== GSK3A (Glycogen synthase kinase-3 beta) in Gallus gallus [A0A8V1A1J1] ==

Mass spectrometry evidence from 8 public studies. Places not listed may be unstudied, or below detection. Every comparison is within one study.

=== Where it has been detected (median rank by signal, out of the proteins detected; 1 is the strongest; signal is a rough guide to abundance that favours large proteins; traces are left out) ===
* bursa of Fabricius (Gallus gallus with Reticuloendotheliosis virus) | no. 800 of 5600 (1 study)
* midbrain | no. 1000 of 5800 (1 study)
* chondrogenic micromass culture | no. 1400 of 5900 (1 study)
* DT40 cells | no. 2100 of 5100 (2 studies, 1600 to 2700)
* embryonic fibroblasts | no. 1600 of 2300 (1 study)
* liver | no. 3300 of 5300 (1 study)

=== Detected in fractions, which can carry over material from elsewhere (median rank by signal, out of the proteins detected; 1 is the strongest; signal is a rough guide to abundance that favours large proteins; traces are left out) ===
* DT40 cells, chromatin | no. 810 of 4200 (1 study)

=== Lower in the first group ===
* day 15 vs day 1 of chondrogenic culture — chondrogenic micromass cultures from chicken embryonic limb bud chondroprogenitor cells — 1.6x (n=3)

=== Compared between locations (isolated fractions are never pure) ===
* migrasomes (collagen) vs cell body — Gallus gallus embryo cells — 1.5x lower (n=3)
* migrasomes (trypsin) vs cell body — Gallus gallus embryo cells — 1.6x lower (n=2)